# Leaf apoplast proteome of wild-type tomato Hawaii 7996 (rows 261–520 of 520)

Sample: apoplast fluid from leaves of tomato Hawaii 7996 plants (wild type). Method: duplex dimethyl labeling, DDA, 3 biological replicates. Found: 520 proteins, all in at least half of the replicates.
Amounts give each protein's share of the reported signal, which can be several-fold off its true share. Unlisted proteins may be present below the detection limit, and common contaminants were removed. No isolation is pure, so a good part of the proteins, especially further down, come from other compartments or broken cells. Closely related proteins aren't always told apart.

• LOC101251503 – Peroxidase; 550 ppm
• A0A3Q7HS23 – FAD-binding PCMH-type domain-containing protein; 540 ppm
• LOC101254008 – Aconitate hydratase; 540 ppm
• VPE3 – Vacuolar processing enzyme VPE3; 540 ppm
• LOC101248497 – phosphoglycerate mutase (2,3-diphosphoglycerate-independent); 530 ppm
• A0A3Q7F4I2 – Uncharacterized protein; 530 ppm
• A0A3Q7EIZ7 – Carboxypeptidase; 520 ppm
• LOC101258288 – Glycoside hydrolase family 5 domain-containing protein; 520 ppm
• LOC101247151 – Uncharacterized protein; 520 ppm
• LOC101268518 – Pectin acetylesterase; 520 ppm
• LOC101261972 – mannan endo-1,4-beta-mannosidase; 510 ppm
• LOC101246666 – Bet v I/Major latex protein domain-containing protein; 510 ppm
• A0A3Q7JQE3 – Translation elongation factor EF1B beta/delta subunit guanine nucleotide exchange domain-containing protein; 510 ppm
• TPx1 – Glutaredoxin-dependent peroxiredoxin; 510 ppm
• LOC101245017 – LysM domain-containing protein; 510 ppm
• Q08697 – Pathogenesis-related protein 1A1; 510 ppm
• LOC101248455 – Aconitate hydratase; 510 ppm
• LOC101257160 – Uncharacterized protein; 510 ppm
• LOC543929 – Acyl carrier protein; 500 ppm
• A0A3Q7FXR7 – Bet v I/Major latex protein domain-containing protein; 500 ppm
• LOC101266652 – GDSL esterase/lipase; 500 ppm
• A0A3Q7FFV1 – GYF domain-containing protein; 490 ppm
• LOC101263716 – Bifunctional inhibitor/plant lipid transfer protein/seed storage helical domain-containing protein; 490 ppm
• A0A3Q7IM48 – Uncharacterized protein; 490 ppm
• MSRA4 – Peptide methionine sulfoxide reductase; 490 ppm
• RAN2/RAN1 – GTP-binding nuclear protein Ran2; 480 ppm
• GPXle-1 – Probable phospholipid hydroperoxide glutathione peroxidase; 480 ppm
• LOC101268602 – Isocitrate dehydrogenase [NADP]; 470 ppm
• A0A3Q7FW21 – Uncharacterized protein; 470 ppm
• LOC101254617 – Cysteine synthase; 460 ppm
• LOC101258529 – Peroxidase; 460 ppm
• sbt4b – SBT4B protein; 460 ppm
• LOC101249542 – Alpha-galactosidase; 460 ppm
• LOC101256090 – Serine hydroxymethyltransferase; 460 ppm
• A0A3Q7ESN2 – Alpha/beta hydrolase fold-3 domain-containing protein; 460 ppm
• LOC101243638 – PsbP C-terminal domain-containing protein; 450 ppm
• LOC101252192 – Aminotransferase class I/classII large domain-containing protein; 440 ppm
• CYP – Peptidyl-prolyl cis-trans isomerase; 440 ppm
• A0A3Q7EJ56 – Nectarin-1; 440 ppm
• A0A3Q7EN93 – Desiccation-related protein PCC13-62; 430 ppm
• LOC101261759 – Phosphatidylinositol-specific phospholipase C X domain-containing protein; 430 ppm
• LOC101253117 – RuBisCO large subunit-binding protein subunit beta, chloroplastic; 430 ppm
• LeGAD2 – Glutamate decarboxylase; 430 ppm
• A0A3Q7JSV3 – Lipoxygenase; 420 ppm
• LOC100529104 – Beta-hexosaminidase; 420 ppm
• LOC101253833 – inorganic diphosphatase; 420 ppm
• A0A3Q7HDZ4 – peroxidase; 420 ppm
• LOC101265236 – Aminotransferase class I/classII large domain-containing protein; 420 ppm
• A0A3Q7FJB7 – Peroxidase; 410 ppm
• LOC101266598 – RuBisCO large subunit-binding protein subunit alpha, chloroplastic; 410 ppm
• LOC101249206 – Uncharacterized protein; 410 ppm
• A0A3Q7HWS9 – Nucleoside diphosphate kinase; 410 ppm
• TIV1 – Acid beta-fructofuranosidase; 410 ppm
• LOC101251765 – Uncharacterized protein; 410 ppm
• LOC101257951 – Cysteine proteinase inhibitor; 410 ppm
• A0A3Q7FVV5 – GDSL esterase/lipase APG; 410 ppm
• LOC101253560 – 20 kDa chaperonin, chloroplastic; 400 ppm
• XET4 – Xyloglucan endotransglucosylase/hydrolase; 400 ppm
• HPL – Fatty acid hydroperoxide lyase, chloroplastic; 400 ppm
• P49118 – Luminal-binding protein; 390 ppm
• PEPC2 – Phosphoenolpyruvate carboxylase; 380 ppm
• A0A3Q7JRP8 – lactoylglutathione lyase; 380 ppm
• LOC101250072 – Apyrase; 380 ppm
• LOC101265702 – Peptidase A1 domain-containing protein; 380 ppm
• LOC101268168 – pectinesterase; 380 ppm
• A0A3Q7EGU6 – Purple acid phosphatase; 380 ppm
• sbt4a – Subtilisin-like protease; 380 ppm
• LOC101258107 – Cysteine proteinase; 380 ppm
• LOC101257682 – Pectinesterase; 380 ppm
• LOC101256554 – Beta-glucosidase; 380 ppm
• TFT4 – 14-3-3 protein 4; 370 ppm
• A0A3Q7EN75 – Uncharacterized protein; 370 ppm
• LOC101266654 – FAS1 domain-containing protein; 370 ppm
• A0A3Q7I9A2 – coproporphyrinogen oxidase; 370 ppm
• A0A3Q7IAL9 – Peptidase A1 domain-containing protein; 360 ppm
• A0A3Q7GWC2 – NADP-dependent oxidoreductase domain-containing protein; 360 ppm
• A0A3Q7HIP9 – Protein disulfide-isomerase; 360 ppm
• LOC101253367 – Uncharacterized protein; 360 ppm
• A0A3Q7FCH4 – Fibronectin type III-like domain-containing protein; 350 ppm
• LOC101261271 – Cytochrome c domain-containing protein; 350 ppm
• A0A3Q7H0U0 – Tubulin beta-3 chain; 350 ppm
• LOC101262834 – glycerophosphodiester phosphodiesterase; 340 ppm
• A0A3Q7GX85 – Plant heme peroxidase family profile domain-containing protein; 340 ppm
• TFT1/TFT10 – 14-3-3 protein 1; 340 ppm
• A0A3Q7H1P2 – Subtilisin-like protease; 340 ppm
• LOC101253829 – Alpha-N-acetylglucosaminidase; 340 ppm
• ACO1/ACO4/ACO2 – 1-aminocyclopropane-1-carboxylate oxidase 1; 330 ppm
• DDTFR10 – Ripening regulated protein DDTFR10; 330 ppm
• A0A3Q7HHJ0 – Phytocyanin domain-containing protein; 330 ppm
• A0A3Q7F898 – peptidylprolyl isomerase; 330 ppm
• LOC101248052 – glutathione transferase; 330 ppm
• A0A3Q7EH90 – Peptidase A1 domain-containing protein; 330 ppm
• SAHH – Adenosylhomocysteinase; 330 ppm
• LOC101260173 – soluble epoxide hydrolase; 330 ppm
• A0A3Q7FAE2 – peptidylprolyl isomerase; 320 ppm
• A0A3Q7HE74 – Uncharacterized protein; 320 ppm
• Q42882 – Glucose-1-phosphate adenylyltransferase small subunit, chloroplastic; 320 ppm
• sbt4d – Subtilisin-like serine protease family protein; 320 ppm
• PHS1 – Beta-phellandrene synthase (neryl-diphosphate-cyclizing), chloroplastic; 300 ppm
• Cpn21 – 20 kDa chaperonin, chloroplastic; 300 ppm
• CLEB3J9 – Thylakoid lumenal 29 kDa protein, chloroplastic; 300 ppm
• LOC101251054 – Lactoylglutathione lyase; 300 ppm
• P69I_SOLLC – Solyc08g079890.1.1 polypeptide feature inferred from GFF3 feature; 300 ppm
• RBCS1 – Ribulose bisphosphate carboxylase small subunit, chloroplastic 1; 290 ppm
• A0A3Q7G8S3 – Dihydroflavonol 4-reductase; 290 ppm
• A0A3Q7HW79 – Peptidase M1 alanyl aminopeptidase C-terminal domain-containing protein; 290 ppm
• TFT9 – 14-3-3 protein 9; 280 ppm
• FRK2 – Fructokinase-2; 280 ppm
• LOC101267287 – phosphoglucomutase (alpha-D-glucose-1,6-bisphosphate-dependent); 280 ppm
• LOC101263970 – GH10 domain-containing protein; 280 ppm
• mdh – Malate dehydrogenase [NADP], chloroplastic; 280 ppm
• LOC101265835 – Glutaredoxin domain-containing protein; 280 ppm
• A0A3Q7ES82 – UDP-glycosyltransferases domain-containing protein; 280 ppm
• A0A3Q7FAX1 – UBC core domain-containing protein; 280 ppm
• LOC101261642 – Aspartate aminotransferase; 270 ppm
• agpL3 – Glucose-1-phosphate adenylyltransferase; 270 ppm
• A0A3Q7FQH2 – Strictosidine synthase conserved region domain-containing protein; 270 ppm
• LOC544144 – Cysteine proteinase; 270 ppm
• LOC101261339 – Purple acid phosphatase; 270 ppm
• A0A3Q7F576 – Phospholipase A1; 270 ppm
• A0A3Q7H7G9 – Heparanase-like protein 3; 270 ppm
• LOC101258426 – Haloacid dehalogenase-like hydrolase domain-containing protein At4g39970; 270 ppm
• LOC101248557 – Peptidase A1 domain-containing protein; 270 ppm
• LOC101254849 – Vicianin hydrolase-like; 270 ppm
• A0A3Q7I8A0 – Glutathione reductase; 270 ppm
• LOC101265426 – Fe2OG dioxygenase domain-containing protein; 270 ppm
• LOC101244702 – Lysosomal Pro-X carboxypeptidase; 270 ppm
• Q9ZR41 – Glutaredoxin; 260 ppm
• A0A3Q7ER22 – 2-C-methyl-D-erythritol 4-phosphate cytidylyltransferase, chloroplastic; 260 ppm
• A0A3Q7J5N2 – Glucose-6-phosphate isomerase; 250 ppm
• A0A3Q7J5M9 – FAS1 domain-containing protein; 250 ppm
• LOC101245975 – ACB domain-containing protein; 250 ppm
• A0A3Q7ENN1 – Calreticulin; 250 ppm
• LOC101244415 – Cysteine synthase; 250 ppm
• LOC101266713 – Glyceraldehyde-3-phosphate dehydrogenase; 250 ppm
• LOC101246035 – alanine transaminase; 250 ppm
• LOC101245049 – DUF642 domain-containing protein; 240 ppm
• FBA7 – Fructose-bisphosphate aldolase; 240 ppm
• LOC101264821 – Fructose-bisphosphate aldolase; 240 ppm
• A0A3Q7J5B1 – Uncharacterized protein; 240 ppm
• A0A3Q7ITB1 – Beta-galactosidase; 240 ppm
• A0A3Q7IN81 – phosphopyruvate hydratase; 230 ppm
• PAD1 – Proteasome subunit alpha type-7; 230 ppm
• A0A3Q7FWS2 – Cyclin N-terminal domain-containing protein; 230 ppm
• LOC101248912 – Dienelactone hydrolase domain-containing protein; 230 ppm
• 2-CP2 – thioredoxin-dependent peroxiredoxin; 230 ppm
• LOC101260612 – Peptide N-acetyl-beta-D-glucosaminyl asparaginase amidase A N-terminal domain-containing protein; 230 ppm
• GAPC2 – Glyceraldehyde-3-phosphate dehydrogenase; 230 ppm
• LOC101267848 – Lysosomal beta A mannosidase; 220 ppm
• A0A3Q7FN98 – Alanine--tRNA ligase; 220 ppm
• LOC101250511 – Uroporphyrinogen decarboxylase; 220 ppm
• A0A3Q7F1S0 – Peptidase C1A papain C-terminal domain-containing protein; 220 ppm
• A0A3Q7H918 – Uncharacterized protein; 220 ppm
• A0A3Q7J3Q6 – Proteasome subunit alpha type; 220 ppm
• LOC101268548 – Enoyl reductase (ER) domain-containing protein; 220 ppm
• LOC101260931 – Uncharacterized protein; 220 ppm
• A0A3Q7I5R6 – Co-chaperone protein p23; 220 ppm
• LOC101267677 – Uncharacterized protein; 220 ppm
• A0A3Q7ETE4 – Purple acid phosphatase; 220 ppm
• GR – Glutathione reductase; 220 ppm
• A0A3Q7IXE6 – Patellin-3; 210 ppm
• A0A3Q7GYF2 – Nucleoside diphosphate kinase; 210 ppm
• A0A3Q7IKX3 – asparagine--tRNA ligase; 210 ppm
• A0A3Q7H1L0 – peptidylprolyl isomerase; 210 ppm
• A0A3Q7HKF5 – Cytochrome b5 heme-binding domain-containing protein; 210 ppm
• LOC101253544 – Proteasome subunit alpha type; 210 ppm
• A0A3Q7H2Q7 – Glutathione peroxidase; 200 ppm
• LOC101265927 – Xyloglucan endotransglucosylase/hydrolase; 200 ppm
• A0A3Q7IKY6 – GrpE protein homolog; 200 ppm
• A0A3Q7E8Y5 – Dihydroflavonol 4-reductase; 200 ppm
• A0A3Q7IKU9 – NAC-A/B domain-containing protein; 200 ppm
• nii1 – Ferredoxin--nitrite reductase, chloroplastic; 200 ppm
• LOC101253330 – Leucine-rich repeat-containing N-terminal plant-type domain-containing protein; 200 ppm
• LOC101258887 – Expansin-like B1; 190 ppm
• LOC101257034 – Proteasome subunit alpha type; 190 ppm
• AN34 – Annexin; 190 ppm
• LOC101246902 – ornithine carbamoyltransferase; 190 ppm
• LOC101249583 – Methanethiol oxidase; 180 ppm
• LOC101251929 – Thioredoxin domain-containing protein; 180 ppm
• LOC101253468 – glutathione transferase; 180 ppm
• Q41350 – Osmotin-like protein; 180 ppm
• LOC101257782 – pyridoxal 5'-phosphate synthase (glutamine hydrolyzing); 180 ppm
• HDS – 4-hydroxy-3-methylbut-2-en-1-yl diphosphate synthase (ferredoxin), chloroplastic; 180 ppm
• HSC80 – Heat shock cognate protein 80; 180 ppm
• Lehsr203 – Abhydrolase superfamily protein; 180 ppm
• LOC101253852 – Glucan endo-1,3-beta-D-glucosidase; 180 ppm
• LOC101251323 – Glutaredoxin-dependent peroxiredoxin; 180 ppm
• LOC101244316 – Glycosyltransferase; 180 ppm
• LOC101267604 – Purple acid phosphatase; 170 ppm
• A0A3Q7JYM5 – 6,7-dimethyl-8-ribityllumazine synthase; 170 ppm
• LOC101266633 – Proteasome subunit alpha type; 170 ppm
• LOC101258673 – Aspartic proteinase; 170 ppm
• SUS3 – Sucrose synthase; 170 ppm
• A0A3Q7H1T0 – Peptidyl-prolyl cis-trans isomerase; 170 ppm
• A0A3Q7ESN3 – Peptidase M16C associated domain-containing protein; 170 ppm
• A0A3Q7JDV8 – Peroxidase; 160 ppm
• LOC101261451 – Dienelactone hydrolase domain-containing protein; 160 ppm
• DHQS – 3-dehydroquinate synthase, chloroplastic; 160 ppm
• SQD1 – UDP-sulfoquinovose synthase; 160 ppm
• LOC101252344 – L-ascorbate oxidase homolog; 160 ppm
• A0A3Q7F171 – Peptidase C1A papain C-terminal domain-containing protein; 160 ppm
• LOC101265520 – glutathione transferase; 160 ppm
• LOC101245880 – Photosystem II reaction center Psb28 protein; 160 ppm
• A0A3Q7IPT1 – SPX domain-containing protein; 160 ppm
• sbt3 – Subtilisin-like protease SBT3; 160 ppm
• LOC101244119 – Dienelactone hydrolase domain-containing protein; 150 ppm
• A0A3Q7J5K6 – Phosphoenolpyruvate carboxylase; 150 ppm
• A0A3Q7HPP8 – BURP domain-containing protein; 150 ppm
• LOC101258638 – Uncharacterized protein; 150 ppm
• LOC101266585 – Proteasome subunit beta; 150 ppm
• GME1 – GDP-mannose 3',5'-epimerase; 150 ppm
• LOC101249193 – Malic enzyme; 150 ppm
• LOC101264039 – 3-oxoacyl-[acyl-carrier-protein] synthase I, chloroplastic; 150 ppm
• A0A3Q7I3L1 – Peptidase A1 domain-containing protein; 150 ppm
• LOC101245244 – Elongation factor Tu; 140 ppm
• A0A3Q7JG33 – Beta-fructofuranosidase; 140 ppm
• LOC101267833 – Acetylornithine deacetylase; 140 ppm
• LOC101255117 – Uncharacterized protein; 140 ppm
• IDI1 – isopentenyl-diphosphate Delta-isomerase; 130 ppm
• LOC101262410 – Carboxypeptidase; 130 ppm
• LOC101245683 – Elongation factor G, chloroplastic; 130 ppm
• TD2 – Threonine dehydratase 2 biosynthetic, chloroplastic; 130 ppm
• LOC104644379 – Glutaredoxin-dependent peroxiredoxin; 130 ppm
• A0A3Q7FR02 – Uncharacterized protein; 130 ppm
• A0A3Q7ISE3 – Dehydroascorbate reductase; 130 ppm
• Q`a – Glucan endo-1,3-beta-D-glucosidase; 120 ppm
• LOC101248098 – Thioredoxin domain-containing protein; 120 ppm
• A0A3Q7GRY0 – glutathione transferase; 120 ppm
• LOC101266629 – Fructose-1,6-bisphosphatase, cytosolic; 120 ppm
• LOC543656 – Strictosidine synthase conserved region domain-containing protein; 120 ppm
• MKS1d – Methylketone synthase Id; 120 ppm
• LOC101252237 – Enoyl-[acyl-carrier-protein] reductase [NADH], chloroplastic; 120 ppm
• LOC101248372 – Enoyl reductase (ER) domain-containing protein; 120 ppm
• atpA – ATP synthase subunit alpha, chloroplastic; 110 ppm
• TFT6 – 14-3-3 protein 6; 100 ppm
• LOC101263507 – UDP-glucuronate decarboxylase; 100 ppm
• LOC101267754 – Peroxidase; 100 ppm
• A0A3Q7EID9 – Inosine/uridine-preferring nucleoside hydrolase domain-containing protein; 100 ppm
• AMADH2 – Aminoaldehyde dehydrogenase 2; 99 ppm
• LOC101254722 – Carbonic anhydrase; 99 ppm
• ACO6 – aminocyclopropanecarboxylate oxidase; 97 ppm
• TAL – Transaldolase; 95 ppm
• A0A3Q7FC02 – Glucose-6-phosphate 1-dehydrogenase; 95 ppm
• A0A3Q7EN49 – K Homology domain-containing protein; 94 ppm
• LOC101244900 – Inosine/uridine-preferring nucleoside hydrolase domain-containing protein; 94 ppm
• TPX2 – Peroxidase; 91 ppm
• A0A3Q7GC38 – Uncharacterized protein; 91 ppm
• TPS12/TPS9 – Sesquiterpene synthase 12; 88 ppm
• CD4B – ATP-dependent Clp protease ATP-binding subunit ClpA homolog CD4B, chloroplastic; 87 ppm
• DXR – 1-deoxy-D-xylulose-5-phosphate reductoisomerase; 86 ppm
• LeSDH – Sorbitol related enzyme; 85 ppm
• LOC543812 – phosphoenolpyruvate carboxykinase (ATP); 81 ppm
• LOC101259864 – 6,7-dimethyl-8-ribityllumazine synthase; 80 ppm
• LOC101263879 – 3-hydroxyisobutyryl-CoA hydrolase; 80 ppm
• A0A3Q7FYL2 – AIPP2-like SPOC-like domain-containing protein; 75 ppm
• LOC101263525 – Patellin-3; 72 ppm
• LOC101267841 – Probable glutamyl endopeptidase, chloroplastic; 71 ppm
• A0A3Q7HQL1 – Nudix hydrolase domain-containing protein; 61 ppm
• LOC101259486 – Protein kinase domain-containing protein; 53 ppm
• A0A3Q7HYP9 – Probable glutathione S-transferase; 45 ppm